== Proteome of Streptococcus pyogenes strain PS003 after 2 h in RPMI 1640 medium (1 to 351 of 1053) ==

Streptococcus pyogenes (group A streptococcus) causes superficial and invasive infections, including sepsis. The clinical isolate PS003 was grown overnight in brain heart infusion broth and then incubated for 2 h in RPMI 1640 medium. This RPMI condition is the reference for comparison with human serum. Whole-cell proteins were measured by label-free SWATH mass spectrometry.

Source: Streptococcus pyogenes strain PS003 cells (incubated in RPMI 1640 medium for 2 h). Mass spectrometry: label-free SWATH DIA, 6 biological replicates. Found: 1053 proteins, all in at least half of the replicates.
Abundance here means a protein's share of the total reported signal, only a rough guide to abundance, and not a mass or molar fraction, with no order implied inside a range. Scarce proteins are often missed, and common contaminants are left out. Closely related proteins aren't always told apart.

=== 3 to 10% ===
id	description
WP_002982320.1	chaperonin GroEL
WP_002985288.1	phosphopyruvate hydratase
WP_002986042.1	type I glyceraldehyde-3-phosphate dehydrogenase
WP_002990541.1	elongation factor Tu

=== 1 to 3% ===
gene_or_accession	name
fba	Fructose-bisphosphate aldolase
WP_002983316.1	molecular chaperone DnaK
WP_002983803.1	arginine deiminase
WP_002983920.1	DNA-binding protein HU
WP_002984031.1	phosphocarrier protein HPr
WP_002984447.1	pyruvate kinase
WP_002984475.1	Asp23/Gls24 family envelope stress response protein
WP_002986045.1	elongation factor G
WP_002986634.1	50S ribosomal protein L5
WP_002989981.1	alpha-ketoacid dehydrogenase subunit beta, partial
WP_011888673.1	cysteine synthase A
WP_012560630.1	30S ribosomal protein S1
WP_023612037.1	50S ribosomal protein L7/L12
WP_023612301.1	triose-phosphate isomerase
WP_023612378.1	phosphoglycerate kinase
WP_023612497.1	ornithine carbamoyltransferase
WP_023612555.1	peroxiredoxin
WP_050336185.1	dihydrolipoyl dehydrogenase
WP_080262852.1	Asp23/Gls24 family envelope stress response protein

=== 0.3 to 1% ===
gene_or_accession	protein
WP_000529929.1	30S ribosomal protein S3
WP_000775731.1	50S ribosomal protein L29
WP_002982092.1	30S ribosomal protein S4
WP_002982258.1	elongation factor Ts
WP_002982262.1	30S ribosomal protein S2
WP_002982710.1	50S ribosomal protein L13
WP_002982716.1	30S ribosomal protein S9
WP_002983117.1	30S ribosomal protein S6
WP_002983363.1	PTS mannose transporter subunit IIAB
WP_002983837.1	DNA starvation/stationary phase protection protein
WP_002984035.1	NADP-dependent glyceraldehyde-3-phosphate dehydrogenase
WP_002984444.1	ATP-dependent 6-phosphofructokinase
WP_002984645.1	L-lactate dehydrogenase
WP_002984691.1	phosphate acetyltransferase
WP_002984821.1	50S ribosomal protein L10
WP_002984845.1	PTS system mannose/fructose/N-acetylgalactosamine-transporter subunit IIB
WP_002985235.1	F0F1 ATP synthase subunit beta
WP_002985238.1	F0F1 ATP synthase subunit alpha
WP_002985298.1	50S ribosomal protein L19
WP_002985307.1	type B 50S ribosomal protein L31
WP_002985768.1	50S ribosomal protein L1
WP_002986047.1	30S ribosomal protein S7
WP_002986607.1	DNA-directed RNA polymerase subunit alpha
WP_002986625.1	30S ribosomal protein S5
WP_002986629.1	50S ribosomal protein L6
WP_002986651.1	50S ribosomal protein L22
WP_002986654.1	50S ribosomal protein L2
WP_002986657.1	50S ribosomal protein L4
WP_002987739.1	50S ribosomal protein L3
WP_002987748.1	30S ribosomal protein S8
WP_002989983.1	thiamine pyrophosphate-dependent dehydrogenase E1 component subunit alpha
WP_002990800.1	50S ribosomal protein L11
WP_002991292.1	co-chaperone GroES
WP_011054989.1	trigger factor
WP_011184871.1	beta-ketoacyl-[acyl-carrier-protein] synthase II
WP_011528639.1	NADH oxidase
WP_012560469.1	manganese-dependent inorganic pyrophosphatase
WP_015057899.1	carbamate kinase
WP_023078834.1	phosphoenolpyruvate--protein phosphotransferase
WP_023611854.1	tagatose-bisphosphate aldolase
WP_023611887.1	ribosome recycling factor
WP_023611925.1	ribosome-associated translation inhibitor RaiA
WP_023611982.1	dipeptidase PepV
WP_023611983.1	ATP-dependent Clp protease ATP-binding subunit
WP_023612086.1	IMP dehydrogenase
WP_023612199.1	M-related protein Mrp
WP_023612327.1	(S)-acetoin forming diacetyl reductase
WP_023612498.1	phosphoglycerate mutase
WP_023612507.1	cell division protein FtsZ
WP_023612508.1	Sapep family Mn(2+)-dependent dipeptidase
WP_023612562.1	alkyl hydroperoxide reductase subunit F
WP_023612606.1	arginine--tRNA ligase
WP_032465545.1	transketolase
WP_050336182.1	dihydrolipoamide acetyltransferase

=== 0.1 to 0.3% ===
id	description
deoD	Purine nucleoside phosphorylase DeoD-type
M6_Spy1382	Putative protein phosphatase 2C-type
pgi	Glucose-6-phosphate isomerase
rpmA	Large ribosomal subunit protein bL27
speB	Streptopain
WP_000290414.1	50S ribosomal protein L32
WP_000533765.1	30S ribosomal protein S19
WP_000615920.1	50S ribosomal protein L14
WP_001118387.1	30S ribosomal protein S11
WP_001284518.1	30S ribosomal protein S10
WP_002981901.1	ATP-dependent metallopeptidase FtsH/Yme1/Tma family protein
WP_002982194.1	IreB family regulatory phosphoprotein
WP_002983333.1	enoyl-[acyl-carrier-protein] reductase FabK
WP_002983356.1	PTS mannose/fructose/sorbose transporter family subunit IID
WP_002983616.1	aminopeptidase C
WP_002984246.1	extracellular solute-binding protein
WP_002984898.1	DUF3042 family protein
WP_002985149.1	50S ribosomal protein L20
WP_002985680.1	catabolite control protein A
WP_002985850.1	ATP-dependent Clp protease proteolytic subunit
WP_002985979.1	YebC/PmpR family DNA-binding transcriptional regulator
WP_002986023.1	Fe-S cluster assembly ATPase SufC
WP_002986049.1	30S ribosomal protein S12
WP_002986123.1	NAD(P)H-dependent glycerol-3-phosphate dehydrogenase
WP_002986602.1	50S ribosomal protein L17
WP_002986615.1	30S ribosomal protein S13
WP_002986622.1	50S ribosomal protein L15
WP_002986624.1	50S ribosomal protein L30
WP_002986636.1	50S ribosomal protein L24
WP_002986644.1	50S ribosomal protein L16
WP_002986656.1	50S ribosomal protein L23
WP_002986722.1	ribose-phosphate diphosphokinase
WP_002987751.1	50S ribosomal protein L18
WP_002988205.1	YbaB/EbfC family nucleoid-associated protein
WP_002988496.1	elongation factor P
WP_002988523.1	preprotein translocase subunit SecA
WP_002988615.1	3-oxoacyl-[acyl-carrier-protein] reductase
WP_002988834.1	PTS sugar transporter subunit IIB
WP_002989099.1	DivIVA domain-containing protein
WP_002989701.1	BMP family ABC transporter substrate-binding protein
WP_002992286.1	DAK2 domain-containing protein
WP_002993467.1	DNA-directed RNA polymerase subunit beta
WP_002994169.1	pyroglutamyl-peptidase I
WP_002994926.1	PDZ domain-containing protein
WP_003046456.1	30S ribosomal protein S15
WP_003049995.1	hypothetical protein
WP_004218965.1	metal ABC transporter substrate-binding protein
WP_009880419.1	proline--tRNA ligase
WP_009880638.1	amino acid ABC transporter substrate-binding protein
WP_010922310.1	hypothetical protein
WP_010922606.1	universal stress protein
WP_011018190.1	thioredoxin
WP_011054106.1	adenylate kinase
WP_011106808.1	phosphoglucosamine mutase
WP_011285013.1	LPXTG cell wall anchor domain-containing protein
WP_011528962.1	type I glutamate--ammonia ligase
WP_014407610.1	PepN family protein
WP_020750167.1	type II toxin-antitoxin system RelB/DinJ family antitoxin
WP_023611831.1	PTS lactose IIC component
WP_023611923.1	glycine--tRNA ligase subunit beta
WP_023611939.1	translation initiation factor IF-2
WP_023611981.1	2-dehydropantoate 2-reductase
WP_023611999.1	purine-nucleoside phosphorylase
WP_023612005.1	phosphoenolpyruvate-dependent sugar PTS family porter, EIIA 2 component
WP_023612014.1	glucose-1-phosphate thymidylyltransferase
WP_023612024.1	phosphopentomutase
WP_023612088.1	ATP-binding cassette domain-containing protein
WP_023612128.1	response regulator transcription factor
WP_023612154.1	oleate hydratase
WP_023612214.1	D-alanine--poly(phosphoribitol) ligase subunit 1
WP_023612215.1	amino acid ABC transporter ATP-binding protein
WP_023612217.1	transporter substrate-binding domain-containing protein
WP_023612218.1	glutamine--fructose-6-phosphate transaminase (isomerizing)
WP_023612402.1	peptide ABC transporter substrate-binding protein
WP_023612410.1	glutamate--tRNA ligase
WP_023612427.1	bifunctional pyr operon transcriptional regulator/uracil phosphoribosyltransferase PyrR
WP_023612446.1	glutamine-hydrolyzing GMP synthase
WP_023612482.1	phospho-sugar mutase
WP_023612486.1	30S ribosomal protein S20
WP_023612500.1	superoxide dismutase
WP_023612513.1	translational GTPase TypA
WP_023612514.1	ATP-dependent Clp protease ATP-binding subunit
WP_023612528.1	alanine--tRNA ligase
WP_023612544.1	DNA-directed RNA polymerase subunit beta'
WP_023612576.1	recombinase RecA
WP_023612579.1	peptidase M13
WP_023612596.1	aspartate--tRNA ligase
WP_050336047.1	adenylosuccinate synthase
WP_050336195.1	NAD-dependent succinate-semialdehyde dehydrogenase
WP_050336214.1	signal recognition particle protein
WP_050336351.1	nucleotide exchange factor GrpE
WP_129758851.1	YSIRK-type signal peptide-containing protein
WP_129758855.1	foldase PrsA

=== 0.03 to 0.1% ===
id	protein
gatB	Aspartyl/glutamyl-tRNA(Asn/Gln) amidotransferase subunit B
M6_Spy1535	Uncharacterized protein Spy1535
prs2	Putative ribose-phosphate pyrophosphokinase 2
rfbC	Protein RmlC homolog
ssb2	Single-stranded DNA-binding protein 2
WP_001040189.1	translation initiation factor IF-1
WP_001182060.1	uridine phosphorylase
WP_002262412.1	50S ribosomal protein L33
WP_002981912.1	hypoxanthine phosphoribosyltransferase
WP_002982442.1	hypothetical protein
WP_002982507.1	CsbD family protein
WP_002982624.1	peptide deformylase
WP_002982883.1	5'-nucleotidase, lipoprotein e(P4) family
WP_002982901.1	ribonuclease J
WP_002983053.1	peptidase
WP_002983142.1	30S ribosomal protein S18
WP_002983278.1	GTP-sensing pleiotropic transcriptional regulator CodY
WP_002983343.1	3-hydroxyacyl-ACP dehydratase FabZ
WP_002983521.1	tagatose-bisphosphate aldolase
WP_002983569.1	fructose-6-phosphate aldolase
WP_002983603.1	amino acid ABC transporter ATP-binding protein
WP_002983626.1	cell division regulator GpsB
WP_002983842.1	ROK family glucokinase
WP_002983860.1	cell division protein FtsA
WP_002983885.1	DUF1797 family protein
WP_002984100.1	methionyl aminopeptidase
WP_002984437.1	ABC transporter ATP-binding protein
WP_002984470.1	alkaline shock response membrane anchor protein AmaP
WP_002984514.1	phosphate signaling complex protein PhoU
WP_002984705.1	redox-sensing transcriptional repressor Rex
WP_002984761.1	dihydroneopterin aldolase
WP_002984861.1	lipoate--protein ligase
WP_002984920.1	orotate phosphoribosyltransferase
WP_002984948.1	ATP-dependent Clp protease ATP-binding subunit ClpX
WP_002985074.1	30S ribosomal protein S16
WP_002985116.1	50S ribosomal protein L21
WP_002985152.1	translation initiation factor IF-3
WP_002985187.1	RNA polymerase sigma factor RpoD
WP_002985236.1	F0F1 ATP synthase subunit gamma
WP_002985437.1	asparagine--tRNA ligase
WP_002985455.1	cell division ATP-binding protein FtsE
WP_002985561.1	DUF948 domain-containing protein
WP_002985672.1	threonine--tRNA ligase
WP_002985743.1	
WP_002985765.1	UMP kinase
WP_002986015.1	Fe-S cluster assembly protein SufB
WP_002986125.1	UTP--glucose-1-phosphate uridylyltransferase GalU
WP_002987881.1	transcription termination/antitermination protein NusG
WP_002988954.1	ribonuclease Y
WP_002989155.1	peptide chain release factor 3
WP_002989923.1	NAD(P)H nitroreductase
WP_002990109.1	adenine phosphoribosyltransferase
WP_002990270.1	LysM domain-containing protein
WP_002990414.1	UDP-N-acetylglucosamine 1-carboxyvinyltransferase
WP_002990420.1	ATP synthase F0 subunit B
WP_002990455.1	septation ring formation regulator EzrA
WP_002990562.1	lysine--tRNA ligase
WP_002990580.1	HPr kinase/phosphorylase
WP_002990993.1	transcription elongation factor GreA
WP_002991076.1	MetQ/NlpA family ABC transporter substrate-binding protein
WP_002991299.1	cold-shock protein
WP_002991410.1	50S ribosomal protein L9
WP_002993286.1	TIGR00266 family protein
WP_009880409.1	(d)CMP kinase
WP_010922157.1	1-phosphofructokinase
WP_010922490.1	DUF1827 family protein
WP_010922565.1	glycine--tRNA ligase subunit alpha
WP_010922573.1	galactose-6-phosphate isomerase subunit LacA
WP_010922595.1	ACP S-malonyltransferase
WP_011017530.1	YtxH domain-containing protein
WP_011017808.1	ABC transporter ATP-binding protein
WP_011017933.1	class 1b ribonucleoside-diphosphate reductase subunit beta
WP_011184421.1	orotidine-5'-phosphate decarboxylase
WP_011284413.1	alcohol dehydrogenase AdhP
WP_011285185.1	polyribonucleotide nucleotidyltransferase
WP_011528196.1	leucine--tRNA ligase
WP_011888813.1	DUF1846 domain-containing protein
WP_012560855.1	Stk1 family PASTA domain-containing Ser/Thr kinase
WP_012560860.1	hypothetical protein
WP_014407472.1	large conductance mechanosensitive channel protein MscL
WP_014407849.1	galactose-6-phosphate isomerase subunit LacB
WP_020905305.1	DEAD/DEAH box helicase
WP_021299071.1	molecular chaperone DnaJ
WP_023079035.1	phosphate acyltransferase PlsX
WP_023611188.1	ABC transporter substrate-binding protein
WP_023611214.1	DegV family protein
WP_023611711.1	transcription termination/antitermination protein NusA
WP_023611830.1	6-phospho-beta-galactosidase
WP_023611835.1	sn-glycerol-3-phosphate ABC transporter ATP-binding protein UgpC
WP_023611886.1	bifunctional UDP-N-acetylglucosamine diphosphorylase/glucosamine-1-phosphate N-acetyltransferase GlmU
WP_023611911.1	Asp-tRNA(Asn)/Glu-tRNA(Gln) amidotransferase subunit GatA
WP_023611922.1	bifunctional Cof-type HAD-IIB family hydrolase/peptidylprolyl isomerase
WP_023611927.1	penicillin-binding protein
WP_023611932.1	DEAD/DEAH box helicase
WP_023611935.1	nicotinate phosphoribosyltransferase
WP_023611936.1	aldo/keto reductase
WP_023611940.1	CoA transferase subunit A
WP_023611941.1	thioredoxin-disulfide reductase
WP_023611942.1	galactose-6-phosphate isomerase subunit LacB
WP_023611943.1	serine--tRNA ligase
WP_023611955.1	acetyl-CoA carboxylase carboxyl transferase subunit alpha
WP_023611961.1	methionyl-tRNA formyltransferase
WP_023612000.1	dTDP-glucose 4,6-dehydratase
WP_023612009.1	elongation factor 4
WP_023612023.1	ribonuclease J
WP_023612064.1	toxic anion resistance protein TelA
WP_023612070.1	DNA polymerase I
WP_023612087.1	redox-regulated ATPase YchF
WP_023612096.1	DNA polymerase III subunit beta
WP_023612104.1	adenylosuccinate lyase
WP_023612106.1	CHAP domain-containing protein
WP_023612110.1	30S ribosomal protein S17
WP_023612134.1	uracil phosphoribosyltransferase
WP_023612146.1	DUF853 domain-containing protein
WP_023612158.1	aminopeptidase P family protein
WP_023612189.1	efflux RND transporter periplasmic adaptor subunit
WP_023612246.1	methionine adenosyltransferase
WP_023612324.1	calcium-translocating P-type ATPase, PMCA-type
WP_023612333.1	Cof-type HAD-IIB family hydrolase
WP_023612352.1	oligoendopeptidase F
WP_023612366.1	RNase adapter RapZ
WP_023612377.1	SPFH domain-containing protein
WP_023612389.1	DNA-directed RNA polymerase subunit delta
WP_023612399.1	excinuclease ABC subunit UvrA
WP_023612417.1	protein jag
WP_023612423.1	Fe-S cluster assembly protein SufD
WP_023612428.1	carbamoyl-phosphate synthase large subunit
WP_023612434.1	dTDP-4-dehydrorhamnose reductase
WP_023612456.1	CsbD family protein
WP_023612479.1	formate--tetrahydrofolate ligase
WP_023612502.1	hypothetical protein
WP_023612505.1	foldase PrsA
WP_023612518.1	valine--tRNA ligase
WP_023612524.1	isoleucine--tRNA ligase
WP_023612537.1	acetate kinase
WP_023612541.1	tyrosine--tRNA ligase
WP_023612551.1	histidine--tRNA ligase
WP_023612557.1	anaerobic ribonucleoside-triphosphate reductase
WP_023612569.1	DNA mismatch repair protein MutS
WP_032465542.1	CHAP domain-containing protein
WP_032465590.1	phenylalanine--tRNA ligase subunit beta
WP_038431254.1	DNA topoisomerase (ATP-hydrolyzing) subunit B
WP_050336093.1	signal recognition particle-docking protein FtsY
WP_050336283.1	class 1b ribonucleoside-diphosphate reductase subunit alpha
WP_050336407.1	ATP-dependent Clp protease ATP-binding subunit
WP_076634144.1	30S ribosome-binding factor RbfA
WP_076636747.1	GTP cyclohydrolase I FolE
WP_080262811.1	methionine--tRNA ligase
WP_080262816.1	branched-chain amino acid aminotransferase
WP_080262818.1	transporter substrate-binding domain-containing protein
WP_082239963.1	BMP family ABC transporter substrate-binding protein
WP_096466706.1	peptide chain release factor 2
WP_129758828.1	GMP reductase

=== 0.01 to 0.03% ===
gene_or_accession	protein
folK	2-amino-4-hydroxy-6-hydroxymethyldihydropteridine pyrophosphokinase
metN	Methionine import ATP-binding protein MetN
prfA	Peptide chain release factor 1
WP_000048058.1	30S ribosomal protein S21
WP_002983074.1	signal peptidase I
WP_002983505.1	DeoR/GlpR transcriptional regulator
WP_002983650.1	DNA-directed RNA polymerase subunit omega
WP_002984473.1	DUF2273 domain-containing protein
WP_002985151.1	50S ribosomal protein L35
WP_002986345.1	glycine betaine/L-proline ABC transporter ATP-binding protein
WP_002988149.1	CTP synthase
WP_002989125.1	DegV family protein
WP_002990976.1	nucleoside-triphosphate diphosphatase
WP_002991146.1	HD domain-containing protein
WP_002993768.1	MarR family transcriptional regulator
WP_011184937.1	DUF536 domain-containing protein
WP_011285347.1	bifunctional acetaldehyde-CoA/alcohol dehydrogenase
WP_011529004.1	galactose-6-phosphate isomerase subunit LacA
WP_023079103.1	hydroxymethylglutaryl-CoA synthase
WP_023611874.1	tagatose-6-phosphate kinase
WP_023611931.1	HIT family protein
WP_023611966.1	peptide-methionine (R)-S-oxide reductase
WP_023612202.1	glycogen/starch/alpha-glucan family phosphorylase
WP_023612407.1	carbohydrate ABC transporter substrate-binding protein
WP_023612458.1	methylenetetrahydrofolate--tRNA-(uracil(54)-C(5))-methyltransferase (FADH(2)-oxidizing) TrmFO
WP_050336410.1	PTS trehalose transporter subunit IIBC
WP_076707668.1	aquaporin family protein
WP_129758847.1	LPXTG cell wall anchor domain-containing protein

GroEL, enolase, glyceraldehyde-3-phosphate dehydrogenase and elongation factor Tu are the most abundant proteins, followed by DnaK and many ribosomal proteins. Arginine deiminase and ornithine carbamoyltransferase are also prominent. The surface M-related protein Mrp ranks high as well.